## PA4879, AsmA domain-containing protein in Pseudomonas aeruginosa

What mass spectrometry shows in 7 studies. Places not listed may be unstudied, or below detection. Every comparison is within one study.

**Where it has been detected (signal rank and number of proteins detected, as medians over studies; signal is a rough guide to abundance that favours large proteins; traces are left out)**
- cultured cells (Pseudomonas aeruginosa with Pseudomonas phage WCHPA-P1) | no. 1500 of 3400 (1 study)
- cultured cells | no. 2000 of 3800 (5 studies, 1500 to 2500)
- cultured cells (Pseudomonas aeruginosa with Pseudomonas phage phiKZ) | no. 2200 of 3300 (1 study)

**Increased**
- Pseudomonas aeruginosa clinical isolate LESB58 grown in cation-adjusted Mueller-Hinton broth | carbenicillin (4 h) vs untreated 4 h control | 21× (n=4)